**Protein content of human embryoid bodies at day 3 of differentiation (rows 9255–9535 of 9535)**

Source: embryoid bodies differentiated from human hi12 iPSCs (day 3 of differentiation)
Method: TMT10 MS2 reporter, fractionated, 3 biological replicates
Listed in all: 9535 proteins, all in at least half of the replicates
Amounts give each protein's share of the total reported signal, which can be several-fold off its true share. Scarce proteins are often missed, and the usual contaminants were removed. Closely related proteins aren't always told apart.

rank	symbol	description	abundance (ppm)
9255	FAM8A1	Protein FAM8A1	1.6
9256	SEMA5A	Semaphorin-5A	1.5
9257	TMEM94	Transmembrane protein 94	1.5
9258	IDS	Iduronate 2-sulfatase	1.5
9259	KLHL14	Kelch-like protein 14	1.5
9260	CDH4	Cadherin-4	1.5
9261	MFSD1	Lysosomal dipeptide transporter MFSD1	1.5
9262	LRRTM4/LRRTM3	Leucine-rich repeat transmembrane neuronal protein 4	1.5
9263	NMRK1	Nicotinamide riboside kinase 1	1.5
9264	NPNT	Nephronectin	1.5
9265	SAMD12	Sterile alpha motif domain-containing protein 12	1.5
9266	ORAI2	Protein orai-2	1.5
9267	CIAO3	Cytosolic iron-sulfur assembly component 3	1.5
9268	SENP7	Sentrin-specific protease 7	1.5
9269	KMT5A	N-lysine methyltransferase KMT5A	1.5
9270	CCDC141	Coiled-coil domain-containing protein 141	1.5
9271	TRAK2	Trafficking kinesin-binding protein 2	1.5
9272	REXO5	RNA exonuclease 5	1.5
9273	LACC1	Purine nucleoside phosphorylase LACC1	1.5
9274	FUOM	Fucose mutarotase	1.5
9275	ADAMTS1	A disintegrin and metalloproteinase with thrombospondin motifs 1	1.5
9276	ZNF140	Zinc finger protein 140	1.5
9277	E2F7	Transcription factor E2F7	1.5
9278	KCTD21	BTB/POZ domain-containing protein KCTD21	1.5
9279	KHK	Ketohexokinase	1.5
9280	MCOLN1	Mucolipin-1	1.5
9281	SLC2A10	Solute carrier family 2, facilitated glucose transporter member 10	1.5
9282	NXPE3	NXPE family member 3	1.4
9283	ZNF449	Zinc finger protein 449	1.4
9284	PRKCG	Protein kinase C gamma type	1.4
9285	METTL4	N(6)-adenine-specific methyltransferase METTL4	1.4
9286	HSD3B7	3 beta-hydroxysteroid dehydrogenase type 7	1.4
9287	SLCO4C1	Solute carrier organic anion transporter family member 4C1	1.4
9288	NRIP1	Nuclear receptor-interacting protein 1	1.4
9289	VAV1	Proto-oncogene vav	1.4
9290	PCDH11Y/PCDH11X	Protocadherin-11 Y-linked	1.4
9291	SANBR	SANT and BTB domain regulator of class switch recombination	1.4
9292	LTBP4	Latent-transforming growth factor beta-binding protein 4	1.4
9293	DNAL4	Dynein axonemal light chain 4	1.4
9294	HAPSTR1	HUWE1-associated protein modifying stress responses 1	1.4
9295	ATG4D	Cysteine protease ATG4D	1.4
9296	ZHX3	Zinc fingers and homeoboxes protein 3	1.4
9297	PIGM	GPI alpha-1,4-mannosyltransferase I, catalytic subunit	1.4
9298	C4B/C4A	Complement C4-B	1.4
9299	DNAJC28	DnaJ homolog subfamily C member 28	1.4
9300	NEK8	Serine/threonine-protein kinase Nek8	1.4
9301	SH3BP5	SH3 domain-binding protein 5	1.4
9302	PRRX2/PRRX1	Paired mesoderm homeobox protein 2	1.4
9303	TSPYL2	Testis-specific Y-encoded-like protein 2	1.4
9304	CEBPA	CCAAT/enhancer-binding protein alpha	1.3
9305	DNAJC12	DnaJ homolog subfamily C member 12	1.3
9306	EGFLAM	Pikachurin	1.3
9307	ZNF653	Zinc finger protein 653	1.3
9308	ACVR1B	Activin receptor type-1B	1.3
9309	CD177	CD177 antigen	1.3
9310	ZFP90	Zinc finger protein 90 homolog	1.3
9311	GRAMD2B	GRAM domain-containing protein 2B	1.3
9312	BMP7	Bone morphogenetic protein 7	1.3
9313	SMO	Protein smoothened	1.3
9314	SLC2A12	Solute carrier family 2, facilitated glucose transporter member 12	1.3
9315	CYP4X1	Cytochrome P450 4X1	1.3
9316	BEND4	BEN domain-containing protein 4	1.3
9317	FANCM	Fanconi anemia group M protein	1.3
9318	RGS12	Regulator of G-protein signaling 12	1.3
9319	VHL	von Hippel-Lindau disease tumor suppressor	1.2
9320	PLEKHG6	Pleckstrin homology domain-containing family G member 6	1.2
9321	MVP	Major vault protein	1.2
9322	KANK4	KN motif and ankyrin repeat domain-containing protein 4	1.2
9323	LAMC3	Laminin subunit gamma-3	1.2
9324	ANKRD45	Ankyrin repeat domain-containing protein 45	1.2
9325	RALGPS1	Ras-specific guanine nucleotide-releasing factor RalGPS1	1.2
9326	CST1	Cystatin-SN	1.2
9327	SH3BP2	SH3 domain-binding protein 2	1.2
9328	SDC3	Syndecan-3	1.2
9329	RBM48	RNA-binding protein 48	1.2
9330	RHOBTB3	Rho-related BTB domain-containing protein 3	1.2
9331	IFTAP	Intraflagellar transport-associated protein	1.2
9332	B4GALT2	Beta-1,4-galactosyltransferase 2	1.2
9333	ANKRD49	Ankyrin repeat domain-containing protein 49	1.2
9334	METTL25B	Methyltransferase-like protein 25B	1.2
9335	TMEM39B	Transmembrane protein 39B	1.2
9336	ZNF513	Zinc finger protein 513	1.2
9337	FGF8/FGF17	Fibroblast growth factor 8	1.2
9338	TFAP2C	Transcription factor AP-2 gamma	1.2
9339	ATXN7	Ataxin-7	1.2
9340	SOX5/SOX6	Transcription factor SOX-5	1.2
9341	CCDC120	Coiled-coil domain-containing protein 120	1.2
9342	CLCN2	Chloride channel protein 2	1.2
9343	MEIOC	Meiosis-specific coiled-coil domain-containing protein MEIOC	1.2
9344	GLI1	Zinc finger protein GLI1	1.2
9345	GIPC2	PDZ domain-containing protein GIPC2	1.2
9346	SMUG1	Single-strand selective monofunctional uracil DNA glycosylase	1.2
9347	SLC39A8	Metal cation symporter ZIP8	1.2
9348	FAM200A	Protein FAM200A	1.1
9349	TRPV2	Transient receptor potential cation channel subfamily V member 2	1.1
9350	CRB2	Protein crumbs homolog 2	1.1
9351	MMP9	Matrix metalloproteinase-9	1.1
9352	CTNND2	Catenin delta-2	1.1
9353	SYNPO2	Synaptopodin-2	1.1
9354	CYP2J2	Cytochrome P450 2J2	1.1
9355	RBM18	Probable RNA-binding protein 18	1.1
9356	KDM4D	Lysine-specific demethylase 4D	1.1
9357	NAT8L	N-acetylaspartate synthetase	1.1
9358	PAG1	Phosphoprotein associated with glycosphingolipid-enriched microdomains 1	1.1
9359	ATPSCKMT	ATP synthase subunit C lysine N-methyltransferase	1.1
9360	PIGX	GPI alpha-1,4-mannosyltransferase I, stabilizing subunit	1.1
9361	MED21	Mediator of RNA polymerase II transcription subunit 21	1.1
9362	PDE6B	Rod cGMP-specific 3',5'-cyclic phosphodiesterase subunit beta	1.1
9363	ENTPD7	Ectonucleoside triphosphate diphosphohydrolase 7	1.1
9364	LOXL1	Lysyl oxidase homolog 1	1.1
9365	TSPAN18	Tetraspanin-18	1.1
9366	DYRK1B	Dual specificity tyrosine-phosphorylation-regulated kinase 1B	1.1
9367	TECPR1	Tectonin beta-propeller repeat-containing protein 1	1.1
9368	CDC14A	Dual specificity protein phosphatase CDC14A	1.1
9369	DNAAF9	Dynein axonemal assembly factor 9	1.1
9370	ASTN1	Astrotactin-1	1.1
9371	EPHB6	Ephrin type-B receptor 6	1.1
9372	ABHD2	Monoacylglycerol lipase ABHD2	1.1
9373	MTHFD2L	Methylenetetrahydrofolate dehydrogenase (NADP+ dependent) 2 like	1
9374	RFXANK	DNA-binding protein RFXANK	1
9375	TSNARE1	t-SNARE domain-containing protein 1	1
9376	HENMT1	Small RNA 2'-O-methyltransferase	1
9377	PRMT2	Protein arginine N-methyltransferase 2	1
9378	CHST3	Carbohydrate sulfotransferase 3	1
9379	METAP1D	Methionine aminopeptidase 1D, mitochondrial	1
9380	IL6ST	Interleukin-6 receptor subunit beta	1
9381	RASSF1	Ras association domain-containing protein 1	1
9382	C1QL1/C1QL3/C1QL2	C1q-related factor	1
9383	PLCB1	1-phosphatidylinositol 4,5-bisphosphate phosphodiesterase beta-1	1
9384	ZNF26	Zinc finger protein 26	1
9385	CHRDL1	Chordin-like protein 1	1
9386	CR2	Complement receptor type 2	1
9387	SHC3	SHC-transforming protein 3	0.99
9388	TCEA3	Transcription elongation factor A protein 3	0.98
9389	ZNF212	Zinc finger protein 212	0.98
9390	RASIP1	Ras-interacting protein 1	0.98
9391	TRIM16L/TRIM16	Tripartite motif-containing protein 16-like protein	0.97
9392	SYT3	Synaptotagmin-3	0.96
9393	ATP8A2	Phospholipid-transporting ATPase IB	0.95
9394	MTUS1	Microtubule-associated tumor suppressor 1	0.94
9395	STEAP2	Metalloreductase STEAP2	0.93
9396	JAM2	Junctional adhesion molecule B	0.93
9397	HSPA1L	Heat shock 70 kDa protein 1-like	0.92
9398	SLC35C2	Solute carrier family 35 member C2	0.92
9399	MAN2A2	Alpha-mannosidase 2x	0.92
9400	ITPRID2	Protein ITPRID2	0.92
9401	ITPRIPL2	Inositol 1,4,5-trisphosphate receptor-interacting protein-like 2	0.92
9402	EFNA5	Ephrin-A5	0.91
9403	ATP8B1	Phospholipid-transporting ATPase IC	0.91
9404	AIRIM	AFG2-interacting ribosome maturation factor	0.91
9405	CCDC34	Coiled-coil domain-containing protein 34	0.91
9406	DUSP7	Dual specificity protein phosphatase 7	0.91
9407	IQCA1	Dynein regulatory complex protein 11	0.91
9408	PODXL2	Podocalyxin-like protein 2	0.89
9409	SOX21	Transcription factor SOX-21	0.89
9410	EPB41L4A	Band 4.1-like protein 4A	0.89
9411	POMC	Pro-opiomelanocortin	0.89
9412	GRHL3	Grainyhead-like protein 3 homolog	0.89
9413	TXNRD3	Thioredoxin reductase 3	0.89
9414	CCDC191	Coiled-coil domain-containing protein 191	0.89
9415	CNRIP1	CB1 cannabinoid receptor-interacting protein 1	0.88
9416	BLZF1	Golgin-45	0.87
9417	SUGCT	Succinyl-CoA:glutarate CoA-transferase	0.87
9418	POU3F4/POU3F3	POU domain, class 3, transcription factor 4	0.86
9419	FBXW2	F-box/WD repeat-containing protein 2	0.86
9420	TMEM184B	Transmembrane protein 184B	0.85
9421	SIAH2	E3 ubiquitin-protein ligase SIAH2	0.85
9422	LRP11	Low-density lipoprotein receptor-related protein 11	0.85
9423	TYK2	Non-receptor tyrosine-protein kinase TYK2	0.85
9424	RTL10	Protein Bop	0.85
9425	TLNRD1	Talin rod domain-containing protein 1	0.84
9426	ZNF236	Zinc finger protein 236	0.83
9427	ECM1	Extracellular matrix protein 1	0.81
9428	ICA1L	Islet cell autoantigen 1-like protein	0.81
9429	IFIT1	Antiviral innate immune response effector IFIT1	0.8
9430	RNF187	E3 ubiquitin-protein ligase RNF187	0.8
9431	CCDC149	Coiled-coil domain-containing protein 149	0.8
9432	OSBP2	Oxysterol-binding protein 2	0.79
9433	LIPG	Endothelial lipase	0.78
9434	ISL2	Insulin gene enhancer protein ISL-2	0.78
9435	CPM	Carboxypeptidase M	0.77
9436	RITA1	RBPJ-interacting and tubulin-associated protein 1	0.77
9437	BMAL1	Basic helix-loop-helix ARNT-like protein 1	0.77
9438	ZNF749	Zinc finger protein 749	0.76
9439	ZNF250	Zinc finger protein 250	0.76
9440	DGKK	Diacylglycerol kinase kappa	0.75
9441	ZNF81/ZNF175	Zinc finger protein 81	0.75
9442	PLEKHG4	Puratrophin-1	0.75
9443	EOMES	Eomesodermin homolog	0.74
9444	LEPROT	Leptin receptor gene-related protein	0.74
9445	VAMP2	Vesicle-associated membrane protein 2	0.74
9446	PCDH10	Protocadherin-10	0.74
9447	LYRM9	LYR motif-containing protein 9	0.73
9448	ZNF827	Zinc finger protein 827	0.72
9449	ZNF710	Zinc finger protein 710	0.72
9450	HOXB6	Homeobox protein Hox-B6	0.72
9451	KLHDC8B	Kelch domain-containing protein 8B	0.72
9452	IGFBP4	Insulin-like growth factor-binding protein 4	0.72
9453	OTUB2	Ubiquitin thioesterase OTUB2	0.71
9454	PTPDC1	Protein tyrosine phosphatase domain-containing protein 1	0.71
9455	NAIF1	Nuclear apoptosis-inducing factor 1	0.7
9456	AMD1	S-adenosylmethionine decarboxylase proenzyme	0.7
9457	ACSBG1	Long-chain-fatty-acid--CoA ligase ACSBG1	0.7
9458	C2CD2L	Phospholipid transfer protein C2CD2L	0.69
9459	PTPN18	Tyrosine-protein phosphatase non-receptor type 18	0.69
9460	MISP	Mitotic interactor and substrate of PLK1	0.68
9461	GK5	Glycerol kinase 5	0.67
9462	SGSM1	Small G protein signaling modulator 1	0.67
9463	CPXM2	Inactive carboxypeptidase-like protein X2	0.67
9464	NFATC2	Nuclear factor of activated T-cells, cytoplasmic 2	0.67
9465	PKDCC	Extracellular tyrosine-protein kinase PKDCC	0.66
9466	SLC46A1	Proton-coupled folate transporter	0.66
9467	ZNF84	Zinc finger protein 84	0.65
9468	ZBTB4	Zinc finger and BTB domain-containing protein 4	0.65
9469	SYK	Tyrosine-protein kinase SYK	0.65
9470	FLYWCH1	FLYWCH-type zinc finger-containing protein 1	0.65
9471	RUBCN	Run domain Beclin-1-interacting and cysteine-rich domain-containing protein	0.65
9472	SMTNL1	Smoothelin-like protein 1	0.65
9473	ST3GAL2	CMP-N-acetylneuraminate-beta-galactosamide-alpha-2,3-sialyltransferase 2	0.64
9474	ZNF57	Zinc finger protein 57	0.63
9475	RPS6KA5	Ribosomal protein S6 kinase alpha-5	0.63
9476	ADAMTS3	A disintegrin and metalloproteinase with thrombospondin motifs 3	0.63
9477	BNC1	Zinc finger protein basonuclin-1	0.63
9478	ESPNL	Espin-like protein	0.62
9479	COLEC10	Collectin-10	0.61
9480	TRIM8	E3 ubiquitin-protein ligase TRIM8	0.61
9481	KLHL21	Kelch-like protein 21	0.61
9482	KDM7A	Lysine-specific demethylase 7A	0.61
9483	BCL11A	BCL11 transcription factor A	0.6
9484	SNX21	Sorting nexin-21	0.6
9485	ZNF77	Zinc finger protein 77	0.6
9486	TTBK2	Tau-tubulin kinase 2	0.59
9487	TMEM178B	Transmembrane protein 178B	0.59
9488	HPD	4-hydroxyphenylpyruvate dioxygenase	0.59
9489	ZNF697	Zinc finger protein 697	0.59
9490	RAB40C	Ras-related protein Rab-40C	0.57
9491	CKMT2	Creatine kinase S-type, mitochondrial	0.57
9492	CLIC3	Chloride intracellular channel protein 3	0.57
9493	EIF2B4		0.56
9494	TUSC1	Tumor suppressor candidate gene 1 protein	0.56
9495	CLSTN2	Calsyntenin-2	0.56
9496	ALS2CL	ALS2 C-terminal-like protein	0.56
9497	PCDHAC2	Protocadherin alpha-C2	0.56
9498	SLC7A10	Asc-type amino acid transporter 1	0.56
9499	ZNF780B	Zinc finger protein 780B	0.55
9500	RBM20	RNA-binding protein 20	0.55
9501	ARHGEF28	Rho guanine nucleotide exchange factor 28	0.54
9502	SCARF1	Scavenger receptor class F member 1	0.53
9503	LRP12	Low-density lipoprotein receptor-related protein 12	0.53
9504	XK	Endoplasmic reticulum membrane adapter protein XK	0.51
9505	USP35	Ubiquitin carboxyl-terminal hydrolase 35	0.51
9506	NECTIN4	Nectin-4	0.5
9507	POLD4	DNA polymerase delta subunit 4	0.5
9508	KANSL1L	KAT8 regulatory NSL complex subunit 1-like protein	0.5
9509	RIPK4	Receptor-interacting serine/threonine-protein kinase 4	0.5
9510	TGFBR3	Transforming growth factor beta receptor type 3	0.49
9511	UBE2E2	Ubiquitin-conjugating enzyme E2 E2	0.47
9512	PLEKHA4	Pleckstrin homology domain-containing family A member 4	0.47
9513	SP140L/SP140	Nuclear body protein SP140-like protein	0.46
9514	SEMA3C	Semaphorin-3C	0.46
9515	PROS1	Vitamin K-dependent protein S	0.45
9516	IRF9	Interferon regulatory factor 9	0.45
9517	INPP5D	Phosphatidylinositol 3,4,5-trisphosphate 5-phosphatase 1	0.44
9518	EPHB3	Ephrin type-B receptor 3	0.44
9519	NABP1	SOSS complex subunit B2	0.44
9520	ZNF71	Endothelial zinc finger protein induced by tumor necrosis factor alpha	0.44
9521	SYNPO	Synaptopodin	0.4
9522	SPRED2	Sprouty-related, EVH1 domain-containing protein 2	0.39
9523	ENTPD5	Nucleoside diphosphate phosphatase ENTPD5	0.37
9524	APBA2	Amyloid-beta A4 precursor protein-binding family A member 2	0.37
9525	DMRTA1	Doublesex- and mab-3-related transcription factor A1	0.37
9526	FAM53B	Protein FAM53B	0.36
9527	GFOD1	Glucose-fructose oxidoreductase domain-containing protein 1	0.36
9528	PCNX1	Pecanex-like protein 1	0.35
9529	POLH	DNA polymerase eta	0.35
9530	ZNF394	Zinc finger protein 394	0.26
9531	BICDL2	BICD family-like cargo adapter 2	0.25
9532	LYPD3	Ly6/PLAUR domain-containing protein 3	0.24
9533	LIN7B	Protein lin-7 homolog B	0.24
9534	SDK2	Protein sidekick-2	0.16
9535	PRSS35	Inactive serine protease 35	0.15